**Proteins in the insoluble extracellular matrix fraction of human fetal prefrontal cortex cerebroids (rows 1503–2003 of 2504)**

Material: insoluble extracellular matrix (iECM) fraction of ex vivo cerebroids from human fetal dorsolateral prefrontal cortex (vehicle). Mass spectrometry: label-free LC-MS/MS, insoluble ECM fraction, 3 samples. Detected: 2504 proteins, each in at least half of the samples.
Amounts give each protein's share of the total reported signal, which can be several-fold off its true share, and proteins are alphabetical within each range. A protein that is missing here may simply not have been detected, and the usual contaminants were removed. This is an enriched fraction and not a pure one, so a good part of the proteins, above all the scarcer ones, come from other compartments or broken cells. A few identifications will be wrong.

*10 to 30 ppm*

| Gene | Description |
| --- | --- |
| ABAT | 4-aminobutyrate aminotransferase, mitochondrial |
| ABCF1 | ATP-binding cassette sub-family F member 1 |
| ACADVL | Very long-chain specific acyl-CoA dehydrogenase, mitochondrial |
| ACIN1 | Apoptotic chromatin condensation inducer in the nucleus |
| ACO1 | Cytoplasmic aconitate hydratase |
| ACOX1 | Peroxisomal acyl-coenzyme A oxidase 1 |
| ACP2 | Lysosomal acid phosphatase |
| ACTL6A | Actin-like protein 6A |
| ACTL6B | Actin-like protein 6B |
| ADD3 | Gamma-adducin |
| ADSS2 | Adenylosuccinate synthetase isozyme 2 |
| AGO1 | Protein argonaute-1 |
| AIMP1 | Aminoacyl tRNA synthase complex-interacting multifunctional protein 1 |
| AIMP2 | Aminoacyl tRNA synthase complex-interacting multifunctional protein 2 |
| AK3 | GTP:AMP phosphotransferase AK3, mitochondrial |
| AKAP12 | A-kinase anchor protein 12 |
| AKAP8L | A-kinase anchor protein 8-like |
| AKR7A2 | Aflatoxin B1 aldehyde reductase member 2 |
| ALDH18A1 | Delta-1-pyrroline-5-carboxylate synthase |
| ALDH5A1 | Succinate-semialdehyde dehydrogenase, mitochondrial |
| ALYREF | THO complex subunit 4 |
| ANAPC5 | Anaphase-promoting complex subunit 5 |
| ANKRD28 | Serine/threonine-protein phosphatase 6 regulatory ankyrin repeat subunit A |
| ANKRD50 | Ankyrin repeat domain-containing protein 50 |
| ANXA1 | Annexin A1 |
| ANXA7 | Annexin A7 |
| AP3B1 | AP-3 complex subunit beta-1 |
| AP3S1 | AP-3 complex subunit sigma-1 |
| APRT | Adenine phosphoribosyltransferase |
| ARHGAP21 | Rho GTPase-activating protein 21 |
| ARID1A | AT-rich interactive domain-containing protein 1A |
| ARMC10 | Armadillo repeat-containing protein 10 |
| ARPC5 | Actin-related protein 2/3 complex subunit 5 |
| ARVCF | Splicing regulator ARVCF |
| ASPH | Aspartyl/asparaginyl beta-hydroxylase |
| ATCAY | Caytaxin |
| ATG3 | Ubiquitin-like-conjugating enzyme ATG3 |
| ATL2 | Atlastin-2 |
| ATP5F1D | ATP synthase F(1) complex subunit delta, mitochondrial |
| ATP5ME | ATP synthase F(0) complex subunit e, mitochondrial |
| ATP5PD | ATP synthase peripheral stalk subunit d, mitochondrial |
| ATP6V1D | V-type proton ATPase subunit D |
| ATP6V1E1 | V-type proton ATPase subunit E 1 |
| ATP8A2 | Phospholipid-transporting ATPase IB |
| AZGP1 | Zinc-alpha-2-glycoprotein |
| BABAM2 | BRISC and BRCA1-A complex member 2 |
| BCCIP | BRCA2 and CDKN1A-interacting protein |
| BCL11A | BCL11 transcription factor A |
| BLMH | Bleomycin hydrolase |
| BPNT2 | Golgi-resident adenosine 3',5'-bisphosphate 3'-phosphatase |
| BRD4 | Bromodomain-containing protein 4 |
| BRWD1 | Bromodomain and WD repeat-containing protein 1 |
| BTAF1 | TATA-binding protein-associated factor 172 |
| BUB3 | Mitotic checkpoint protein BUB3 |
| BZW1 | eIF5-mimic protein 2 |
| C16orf62 | UPF0505 protein C16orf62 |
| C1QBP | Complement component 1 Q subcomponent-binding protein, mitochondrial |
| C2CD5 | C2 domain-containing protein 5 |
| CADM1 | Cell adhesion molecule 1 |
| CALR | Calreticulin |
| CAMK1D | Calcium/calmodulin-dependent protein kinase type 1D |
| CAMK4 | Calcium/calmodulin-dependent protein kinase type IV |
| CAMKK2 | Calcium/calmodulin-dependent protein kinase kinase 2 |
| CAMSAP1 | Calmodulin-regulated spectrin-associated protein 1 |
| CAPG | Macrophage-capping protein |
| CAPN5 | Calpain-5 |
| CAPNS1 | Calpain small subunit 1 |
| CASTOR2 | Cytosolic arginine sensor for mTORC1 subunit 2 |
| CAT | Catalase |
| CBL | E3 ubiquitin-protein ligase CBL |
| CCDC6 | Coiled-coil domain-containing protein 6 |
| CCP110 | Centriolar coiled-coil protein of 110 kDa |
| CDC16 | Cell division cycle protein 16 homolog |
| CELF1 | CUG triplet repeat, RNA binding protein 1, isoform CRA_c |
| CELSR3 | Cadherin EGF LAG seven-pass G-type receptor 3 |
| CEND1 | Cell cycle exit and neuronal differentiation protein 1 |
| CEP97 | Centrosomal protein of 97 kDa |
| CFAP20 | Cilia- and flagella-associated protein 20 |
| CHD2 | Chromodomain-helicase-DNA-binding protein 2 |
| CHERP | Calcium homeostasis endoplasmic reticulum protein |
| CHMP6 | Charged multivesicular body protein 6 |
| CHMP7 | Charged multivesicular body protein 7 |
| CHRDL1 | Chordin-like protein 1 |
| CLCN6 | H(+)/Cl(-) exchange transporter 6 |
| CLGN | Calmegin |
| CLIC4 | Chloride intracellular channel protein 4 |
| CLIP2 | CAP-Gly domain-containing linker protein 2 |
| CLTA | Clathrin light chain A |
| CLTB | Clathrin light chain B |
| CMAS | N-acylneuraminate cytidylyltransferase |
| CNDP2 | Cytosolic non-specific dipeptidase |
| CNN3 | Calponin-3 |
| COASY | Bifunctional coenzyme A synthase |
| COL4A2 | Collagen alpha-2(IV) chain |
| COPS2 | COP9 signalosome complex subunit 2 |
| COPS4 | COP9 signalosome complex subunit 4 |
| COPS5 | COP9 signalosome complex subunit 5 |
| COPS7B | COP9 signalosome complex subunit 7b |
| COTL1 | Coactosin-like protein |
| COX6C | Cytochrome c oxidase subunit 6C |
| COX7A2 | Cytochrome c oxidase subunit 7A2, mitochondrial |
| COX7A2L | Cytochrome c oxidase subunit 7A2-like, mitochondrial |
| CPNE6 | Copine-6 |
| CPSF2 | Cleavage and polyadenylation specificity factor subunit 2 |
| CPSF7 | Cleavage and polyadenylation specificity factor subunit 7 |
| CRIP2 | Cysteine-rich protein 2 |
| CRKL | Crk-like protein |
| CSDE1 | Cold shock domain-containing protein E1 |
| CSNK1D | Casein kinase I isoform delta |
| CSRP2 | Cysteine and glycine-rich protein 2 |
| CTSB | Cathepsin B |
| CUL1 | Cullin-1 |
| DAB2IP | Disabled homolog 2-interacting protein |
| DCXR | L-xylulose reductase |
| DDAH1 | N(G),N(G)-dimethylarginine dimethylaminohydrolase 1 |
| DDRGK1 | DDRGK domain-containing protein 1 |
| DEK | Protein DEK |
| DHX38 | Pre-mRNA-splicing factor ATP-dependent RNA helicase PRP16 |
| DIS3 | Exosome complex exonuclease RRP44 |
| DMD | Dystrophin |
| DNAJA2 | DnaJ homolog subfamily A member 2 |
| DNAJC8 | DnaJ homolog subfamily C member 8 |
| DOLPP1 | Dolichyldiphosphatase 1 |
| DPM1 | Dolichol-phosphate mannosyltransferase subunit 1 |
| DPP6 | A-type potassium channel modulatory protein DPP6 |
| DRG1 | Developmentally-regulated GTP-binding protein 1 |
| DYNLT1 | Dynein light chain Tctex-type 1 |
| EEF1E1 | Eukaryotic translation elongation factor 1 epsilon-1 |
| EIF2A | Eukaryotic translation initiation factor 2A |
| EIF2AK2 | Interferon-induced, double-stranded RNA-activated protein kinase |
| EIF2S2 | Eukaryotic translation initiation factor 2 subunit 2 |
| EIF3D | Eukaryotic translation initiation factor 3 subunit D |
| EIF3K | Eukaryotic translation initiation factor 3 subunit K |
| EIF3M | Eukaryotic translation initiation factor 3 subunit M |
| EIF4B | Eukaryotic translation initiation factor 4B |
| EIF4E | Eukaryotic translation initiation factor 4E |
| EIF5 | Eukaryotic translation initiation factor 5 |
| ELP1 | Elongator complex protein 1 |
| ELP3 | Elongator complex protein 3 |
| EML1 | Echinoderm microtubule-associated protein-like 1 |
| ENC1 | Ectoderm-neural cortex protein 1 |
| ENOPH1 | Enolase-phosphatase E1 |
| EP400 | E1A-binding protein p400 |
| EPHB2 | Ephrin type-B receptor 2 |
| ERC1 | ELKS/Rab6-interacting/CAST family member 1 |
| ERLIN1 | Erlin-1 |
| ETF1 | Eukaryotic peptide chain release factor subunit 1 |
| ETFA | Electron transfer flavoprotein subunit alpha, mitochondrial |
| ETFB | Electron transfer flavoprotein subunit beta |
| EVI5L | EVI5-like protein |
| FAM120A | Constitutive coactivator of PPAR-gamma-like protein 1 |
| FAM3C | Protein FAM3C |
| FAM50A | Protein FAM50A |
| FARSA | Phenylalanine--tRNA ligase alpha subunit |
| FAT4 | Protocadherin Fat 4 |
| FEN1 | Flap endonuclease 1 |
| FHIP2A | FHF complex subunit HOOK interacting protein 2A |
| FKBP3 | Peptidyl-prolyl cis-trans isomerase FKBP3 |
| FRMD4A | FERM domain-containing protein 4A |
| FSD1L | FSD1-like protein |
| FTO | Alpha-ketoglutarate-dependent dioxygenase FTO |
| FUBP3 | Far upstream element-binding protein 3 |
| FUS | RNA-binding protein FUS |
| FXR1 | RNA-binding protein FXR1 |
| FXR2 | RNA-binding protein FXR2 |
| G3BP2 | Ras GTPase-activating protein-binding protein 2 |
| GABARAPL2 | Gamma-aminobutyric acid receptor-associated protein-like 2 |
| GALC | Galactocerebrosidase |
| GATAD2B | Transcriptional repressor p66-beta |
| GCA | Grancalcin |
| GGA1 | ADP-ribosylation factor-binding protein GGA1 |
| GGCT | Gamma-glutamylcyclotransferase |
| GGH | Gamma-glutamyl hydrolase |
| GLO1 | Lactoylglutathione lyase |
| GLOD4 | Glyoxalase domain-containing protein 4 |
| GLYR1 | Cytokine-like nuclear factor N-PAC |
| GMIP | GEM-interacting protein |
| GMPS | GMP synthase [glutamine-hydrolyzing] |
| GNB4 | Guanine nucleotide-binding protein subunit beta-4 |
| GNPDA1 | Glucosamine-6-phosphate deaminase 1 |
| GOLGB1 | Golgin subfamily B member 1 |
| GOLM2 | Protein GOLM2 |
| GPC6 | Glypican-6 |
| GPR89A | Golgi pH regulator A |
| GPSM1 | G-protein-signaling modulator 1 |
| GPX1 | Glutathione peroxidase 1 |
| GRIA4 | Glutamate receptor 4 |
| GRIK3 | Glutamate receptor ionotropic, kainate 3 |
| GSTM1 | Glutathione S-transferase Mu 1 |
| GTF3C3 | General transcription factor 3C polypeptide 3 |
| GTPBP4 | GTP-binding protein 4 |
| H2AC1 | Histone H2A type 1-A |
| H2AC21 | Histone H2A type 2-B |
| HADH | Hydroxyacyl-coenzyme A dehydrogenase, mitochondrial |
| HBZ | Hemoglobin subunit zeta |
| HDHD2 | Haloacid dehalogenase-like hydrolase domain-containing protein 2 |
| HECTD1 | E3 ubiquitin-protein ligase HECTD1 |
| HERC2 | E3 ubiquitin-protein ligase HERC2 |
| HGS | Hepatocyte growth factor-regulated tyrosine kinase substrate |
| HMGB2 | High mobility group protein B2 |
| HMOX2 | Heme oxygenase 2 |
| HNRNPAB | Heterogeneous nuclear ribonucleoprotein A/B |
| HNRNPDL | Heterogeneous nuclear ribonucleoprotein D-like |
| HNRNPF | Heterogeneous nuclear ribonucleoprotein F |
| HNRNPH2 | Heterogeneous nuclear ribonucleoprotein H2 |
| HPF1 | Histone PARylation factor 1 |
| HTRA1 | Serine protease HTRA1 |
| IDH3A | Isocitrate dehydrogenase [NAD] subunit alpha, mitochondrial |
| IGF2BP3 | Insulin-like growth factor 2 mRNA-binding protein 3 |
| IGSF8 | Immunoglobulin superfamily member 8 |
| INTS7 | Integrator complex subunit 7 |
| IPO11 | Importin-11 |
| IRF2BPL | Probable E3 ubiquitin-protein ligase IRF2BPL |
| ITSN1 | Intersectin-1 |
| KCTD12 | BTB/POZ domain-containing protein KCTD12 |
| KDM3B | Lysine-specific demethylase 3B |
| KDSR | 3-ketodihydrosphingosine reductase |
| KIF3A | Kinesin-like protein |
| KIT | Mast/stem cell growth factor receptor Kit |
| KLC4 | Kinesin light chain 4 |
| KYAT3 | Kynurenine--oxoglutarate transaminase 3 |
| LANCL2 | LanC-like protein 2 |
| LAP3 | Cytosol aminopeptidase |
| LDAH | Lipid droplet-associated hydrolase |
| LGALS7 | Galectin-7 |
| LIG3 | DNA ligase 3 |
| LIN7C | Protein lin-7 homolog C |
| LINGO1 | Leucine-rich repeat and immunoglobulin-like domain-containing nogo receptor-interacting protein 1 |
| LIPG | Endothelial lipase |
| LPL | Lipoprotein lipase |
| LRBA | Lipopolysaccharide-responsive and beige-like anchor protein |
| LRCH2 | Leucine-rich repeat and calponin homology domain-containing protein 2 |
| LRRC4B | Leucine-rich repeat-containing protein 4B |
| LTF | Lactotransferrin |
| LUC7L2 | Putative RNA-binding protein Luc7-like 2 |
| LY6H | Lymphocyte antigen 6H |
| MACROD1 | ADP-ribose glycohydrolase MACROD1 |
| MADD | MAP kinase-activating death domain protein |
| MAP1LC3A | Microtubule-associated protein 1 light chain 3 alpha |
| MAP2K4 | Dual specificity mitogen-activated protein kinase kinase 4 |
| MAP4 | Microtubule-associated protein |
| MAP7D1 | MAP7 domain-containing protein 1 |
| MAPK7 | Mitogen-activated protein kinase 7 |
| MAU2 | MAU2 chromatid cohesion factor homolog |
| MEAK7 | MTOR-associated protein MEAK7 |
| MECP2 | Methyl-CpG-binding protein 2 |
| MED12 | Mediator of RNA polymerase II transcription subunit 12 |
| MED14 | Mediator of RNA polymerase II transcription subunit 14 |
| MEX3A | RNA-binding protein MEX3A |
| MICAL3 | [F-actin]-monooxygenase MICAL3 |
| MIF | Macrophage migration inhibitory factor |
| MMUT | Methylmalonyl-CoA mutase, mitochondrial |
| MOXD1 | DBH-like monooxygenase protein 1 |
| MSI2 | RNA-binding protein Musashi homolog 2 |
| MT-ND5 | NADH-ubiquinone oxidoreductase chain 5 |
| MTMR9 | Myotubularin-related protein 9 |
| MTX1 | Metaxin-1 |
| MYL12A | Myosin regulatory light chain 12A |
| MYL6 | Myosin light polypeptide 6 |
| NAA10 | N-alpha-acetyltransferase 10 |
| NAE1 | NEDD8-activating enzyme E1 regulatory subunit |
| NAMPT | Nicotinamide phosphoribosyltransferase |
| NAP1L5 | Nucleosome assembly protein 1-like 5 |
| NARS2 | Asparaginyl-tRNA synthetase |
| NAV1 | Neuron navigator 1 |
| NCALD | Neurocalcin-delta |
| NCAN | Neurocan core protein |
| NCOA5 | Nuclear receptor coactivator 5 |
| NDUFA12 | NADH dehydrogenase [ubiquinone] 1 alpha subcomplex subunit 12 |
| NDUFA5 | NADH dehydrogenase [ubiquinone] 1 alpha subcomplex subunit 5 |
| NDUFV2 | NADH dehydrogenase [ubiquinone] flavoprotein 2, mitochondrial |
| NELFA | Negative elongation factor A |
| NEUROD2 | Neurogenic differentiation factor 2 |
| NIPSNAP2 | Protein NipSnap homolog 2 |
| NOVA2 | RNA-binding protein Nova-2 |
| NPLOC4 | Nuclear protein localization protein 4 homolog |
| NR2F1 | COUP transcription factor 1 |
| NRBP2 | Nuclear receptor-binding protein 2 |
| NUBP2 | Cytosolic Fe-S cluster assembly factor NUBP2 |
| NUCB1 | Nucleobindin-1 |
| NUDT11 | Diphosphoinositol polyphosphate phosphohydrolase 3-beta |
| NUDT16L1 | Tudor-interacting repair regulator protein |
| NUMBL | Numb-like protein |
| NUP188 | Nucleoporin NUP188 |
| NUP214 | Nuclear pore complex protein Nup214 |
| NUP37 | Nucleoporin Nup37 |
| NUTF2 | Nuclear transport factor 2 |
| OCIAD1 | OCIA domain-containing protein 1 |
| OSBP | Oxysterol-binding protein 1 |
| OXCT1 | Succinyl-CoA:3-ketoacid coenzyme A transferase 1, mitochondrial |
| P4HA1 | Prolyl 4-hydroxylase subunit alpha-1 |
| PAK1 | Serine/threonine-protein kinase PAK 1 |
| PAK5 | Serine/threonine-protein kinase PAK 5 |
| PALM | Paralemmin-1 |
| PCID2 | PCI domain-containing protein 2 |
| PCNA | Proliferating cell nuclear antigen |
| PCYOX1L | Prenylcysteine oxidase 1-like |
| PDAP1 | 28 kDa heat- and acid-stable phosphoprotein |
| PDIA4 | Protein disulfide-isomerase A4 |
| PDPK1 | 3-phosphoinositide-dependent protein kinase 1 |
| PDXK | Pyridoxal kinase |
| PDXP | Chronophin |
| PEBP1 | Phosphatidylethanolamine-binding protein 1 |
| PEPD | Xaa-Pro dipeptidase |
| PFDN4 | Prefoldin subunit 4 |
| PGM1 | Phosphoglucomutase-1 |
| PGM2 | Phosphopentomutase |
| PGM3 | Phosphoacetylglucosamine mutase |
| PIGK | GPI-anchor transamidase |
| PIGS | GPI-anchor transamidase component PIGS |
| PIGT | GPI transamidase component PIG-T |
| PIK3R4 | Phosphoinositide 3-kinase regulatory subunit 4 |
| PIP4P1 | Type 1 phosphatidylinositol 4,5-bisphosphate 4-phosphatase |
| PITPNC1 | Cytoplasmic phosphatidylinositol transfer protein 1 |
| PLD3 | 5'-3' exonuclease PLD3 |
| PLEC | Plectin |
| PLXNA4 | Plexin-A4 |
| PNN | Pinin |
| PNPLA6 | Patatin-like phospholipase domain-containing protein 6 |
| POF1B | Protein POF1B |
| PPAT | Amidophosphoribosyltransferase |
| PPP1CA | Serine/threonine-protein phosphatase PP1-alpha catalytic subunit |
| PPP1R9B | Neurabin-2 |
| PPP2CA | Serine/threonine-protein phosphatase 2A catalytic subunit alpha isoform |
| PPP4C | Serine/threonine-protein phosphatase 4 catalytic subunit |
| PPP5C | Serine/threonine-protein phosphatase 5 |
| PRDX4 | Peroxiredoxin-4 |
| PRKAR1A | cAMP-dependent protein kinase type I-alpha regulatory subunit |
| PRKCE | Protein kinase C epsilon type |
| PRKCI | Protein kinase C iota type |
| PRPF4 | U4/U6 small nuclear ribonucleoprotein Prp4 |
| PRPF40A | Pre-mRNA-processing factor 40 homolog A |
| PRRT2 | Proline-rich transmembrane protein 2 |
| PSMA1 | Proteasome subunit alpha type-1 |
| PSMA4 | Proteasome subunit alpha type-4 |
| PSMA5 | Proteasome subunit alpha type-5 |
| PSMA6 | Proteasome subunit alpha type |
| PSMA7 | Proteasome subunit alpha type-7 |
| PSMB3 | Proteasome subunit beta type-3 |
| PSMD10 | 26S proteasome non-ATPase regulatory subunit 10 |
| PSMD4 | 26S proteasome non-ATPase regulatory subunit 4 |
| PSMF1 | Proteasome inhibitor PI31 subunit |
| PTDSS1 | Phosphatidylserine synthase 1 |
| PTGES3L-AARSD1 | PTGES3L-AARSD1 readthrough |
| PTK2 | Focal adhesion kinase 1 |
| PTPA | Serine/threonine-protein phosphatase 2A activator |
| QKI | KH domain-containing RNA-binding protein QKI |
| QRICH1 | Transcriptional regulator QRICH1 |
| RAB22A | Ras-related protein Rab-22A |
| RAB23 | Ras-related protein Rab-23 |
| RAB30 | Ras-related protein Rab-30 |
| RAB6D | Ras-related protein Rab-6D |
| RAD23B | UV excision repair protein RAD23 homolog B |
| RANBP1 | Ran-specific GTPase-activating protein |
| RAP2B | Ras-related protein Rap-2b |
| RAPGEF1 | Rap guanine nucleotide exchange factor 1 |
| RAPH1 | Ras association (RalGDS/AF-6) and pleckstrin homology domains 1, isoform CRA_b |
| RBM12 | RNA-binding protein 12 |
| RBM12B | RNA-binding protein 12B |
| RBM25 | RNA-binding protein 25 |
| RCN1 | Reticulocalbin-1 |
| RFC5 | Replication factor C subunit 5 |
| RIDA | 2-iminobutanoate/2-iminopropanoate deaminase |
| RIOX1 | Ribosomal oxygenase 1 |
| RNPS1 | RNA-binding protein with serine-rich domain 1 |
| ROCK2 | Rho-associated protein kinase 2 |
| RP2 | Protein XRP2 |
| RPL11 | Large ribosomal subunit protein uL5 |
| RPL22 | Large ribosomal subunit protein eL22 |
| RPL26 | Large ribosomal subunit protein uL24 |
| RPL28 | Large ribosomal subunit protein eL28 |
| RPL29 | Large ribosomal subunit protein eL29 |
| RPL35 | Large ribosomal subunit protein uL29 |
| RPL35A | Large ribosomal subunit protein eL33 |
| RPL38 | Large ribosomal subunit protein eL38 |
| RPLP2 | Large ribosomal subunit protein P2 |
| RPS10 | Small ribosomal subunit protein eS10 |
| RPS12 | Small ribosomal subunit protein eS12 |
| RPS4Y1 | Small ribosomal subunit protein eS4, Y isoform 1 |
| RRAGA | Ras-related GTP-binding protein A |
| RRAS2 | Ras-related protein R-Ras2 |
| RRP12 | RRP12-like protein |
| RSF1 | Remodeling and spacing factor 1 |
| RSL1D1 | Ribosomal L1 domain-containing protein 1 |
| RTL8C | Retrotransposon Gag-like protein 8C |
| RUNDC3A | RUN domain-containing protein 3A |
| SAE1 | SUMO-activating enzyme subunit 1 |
| SARNP | SAP domain-containing ribonucleoprotein |
| SCAMP3 | Secretory carrier-associated membrane protein 3 |
| SCFD2 | Sec1 family domain-containing protein 2 |
| SDCBP | Syndecan binding protein (Syntenin), isoform CRA_a |
| SDHB | Succinate dehydrogenase [ubiquinone] iron-sulfur subunit, mitochondrial |
| SEC16A | Protein transport protein Sec16A |
| SEC61A2 | Protein transport protein Sec61 subunit alpha isoform 2 |
| SEH1L | Nucleoporin SEH1 |
| SENP3 | Sentrin-specific protease 3 |
| SEPHS1 | Selenide, water dikinase 1 |
| SH3PXD2B | SH3 and PX domain-containing protein 2B |
| SKP1 | S-phase kinase-associated protein 1 |
| SLC25A24 | Mitochondrial adenyl nucleotide antiporter SLC25A24 |
| SLC44A1 | Choline transporter-like protein 1 |
| SLC44A2 | Choline transporter-like protein 2 |
| SLK | STE20-like serine/threonine-protein kinase |
| SMU1 | WD40 repeat-containing protein SMU1 |
| SNRPD3 | Small nuclear ribonucleoprotein Sm D3 |
| SNRPE | Small nuclear ribonucleoprotein E |
| SNU13 | NHP2-like protein 1 |
| SNX12 | Sorting nexin-12 |
| SNX2 | Sorting nexin-2 |
| SNX27 | Sorting nexin-27 |
| SON | Protein SON |
| SOS1 | Son of sevenless homolog 1 |
| SOX5 | Transcription factor SOX-5 |
| SRP9 | Signal recognition particle 9 kDa protein |
| SRR | Serine racemase |
| SRRM2 | Serine/arginine repetitive matrix protein 2 |
| SRRT | Serrate RNA effector molecule homolog |
| SRSF11 | Serine/arginine-rich splicing factor 11 |
| SRSF9 | Serine/arginine-rich splicing factor 9 |
| SSBP3 | Single-stranded DNA-binding protein 3 |
| STAU1 | Double-stranded RNA-binding protein Staufen homolog 1 |
| STK26 | Serine/threonine-protein kinase 26 |
| STK39 | STE20/SPS1-related proline-alanine-rich protein kinase |
| STOML2 | Stomatin-like protein 2, mitochondrial |
| STRN4 | Striatin-4 |
| STX18 | Syntaxin-18 |
| STX1A | Syntaxin-1A |
| SUMO2 | Small ubiquitin-related modifier 2 |
| SYN1 | Synapsin-1 |
| TAGLN2 | Transgelin-2 |
| TAOK1 | Serine/threonine-protein kinase TAO1 |
| TBC1D10B | TBC1 domain family member 10B |
| TBC1D24 | TBC1 domain family member 24 |
| TCF25 | Ribosome quality control complex subunit TCF25 |
| TENM4 | Teneurin-4 |
| TFCP2 | Alpha-globin transcription factor CP2 |
| TGFBRAP1 | Transforming growth factor-beta receptor-associated protein 1 |
| THYN1 | Thymocyte nuclear protein 1 |
| TMBIM6 | Bax inhibitor 1 |
| TMED1 | Transmembrane emp24 domain-containing protein 1 |
| TMEM30A | Cell cycle control protein 50A |
| TOM1L2 | TOM1-like protein 2 |
| TOP1 | DNA topoisomerase 1 |
| TOP2A | DNA topoisomerase 2-alpha |
| TPT1 | Translationally-controlled tumor protein |
| TRAPPC11 | Trafficking protein particle complex subunit 11 |
| TRIM3 | Tripartite motif-containing protein 3 |
| TRIM36 | E3 ubiquitin-protein ligase TRIM36 |
| TRIM9 | E3 ubiquitin-protein ligase TRIM9 |
| TRIP13 | Pachytene checkpoint protein 2 homolog |
| TSC2 | Tuberin |
| TTYH3 | Protein tweety homolog 3 |
| TUBA1C | Tubulin alpha chain |
| TUBA8 | Tubulin alpha-8 chain |
| TUBG1 | Tubulin gamma-1 chain |
| TXNRD1 | Thioredoxin reductase 1, cytoplasmic |
| UBA3 | NEDD8-activating enzyme E1 catalytic subunit |
| UBE2I | SUMO-conjugating enzyme UBC9 |
| UBE2O | (E3-independent) E2 ubiquitin-conjugating enzyme |
| UBQLN2 | Ubiquilin-2 |
| UBTF | Nucleolar transcription factor 1 |
| UGDH | UDP-glucose 6-dehydrogenase |
| UPF2 | Regulator of nonsense transcripts 2 |
| UQCRB | Cytochrome b-c1 complex subunit 7 |
| USP39 | Ubiquitin carboxyl-terminal hydrolase 39 |
| VAT1L | Synaptic vesicle membrane protein VAT-1 homolog-like |
| VBP1 | Prefoldin subunit 3 |
| VIRMA | Protein virilizer homolog |
| VMA21 | Vacuolar ATPase assembly integral membrane protein VMA21 |
| VPS13C | Intermembrane lipid transfer protein VPS13C |
| VPS25 | Vacuolar protein-sorting-associated protein 25 |
| VPS26A | Vacuolar protein sorting-associated protein 26A |
| VPS29 | Vacuolar protein sorting-associated protein 29 |
| VPS8 | Vacuolar protein sorting-associated protein 8 homolog |
| WASF1 | Actin-binding protein WASF1 |
| WDR77 | Methylosome protein WDR77 |
| WDR82 | WD repeat-containing protein 82 |
| XRN2 | 5'-3' exoribonuclease 2 |
| YLPM1 | YLP motif-containing protein 1 |
| YTHDC1 | YTH domain-containing protein 1 |
| YTHDF2 | YTH domain-containing family protein 2 |
| ZBTB18 | Zinc finger and BTB domain-containing protein 18 |
| ZC2HC1A | Zinc finger C2HC domain-containing protein 1A |
| ZC3H11A | Zinc finger CCCH domain-containing protein 11A |
| ZCCHC3 | Zinc finger CCHC domain-containing protein 3 |
| ZEB2 | Zinc finger E-box-binding homeobox 2 |
| ZFR | Zinc finger RNA-binding protein |
| ZMYM2 | Zinc finger MYM-type protein 2 |
| ZNF462 | Zinc finger protein 462 |

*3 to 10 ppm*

| Gene | Protein name |
| --- | --- |
| CHAMP1 | Chromosome alignment-maintaining phosphoprotein 1 |
| DCTN3 | Dynactin subunit 3 |
| GOT1 | Aspartate aminotransferase, cytoplasmic |
| HMGB3 | High mobility group protein B3 |
| ISOC2 | Isochorismatase domain-containing protein 2 |
| LGALSL | Galectin-related protein |
| MAPRE3 | Microtubule-associated protein RP/EB family member 3 |
| OPTN | Optineurin |
| RUFY2 | RUN and FYVE domain-containing protein 2 |
| SERPINB6 | Serpin B6 |
| SNRPD1 | Small nuclear ribonucleoprotein Sm D1 |
| UBXN6 | UBX domain-containing protein 6 |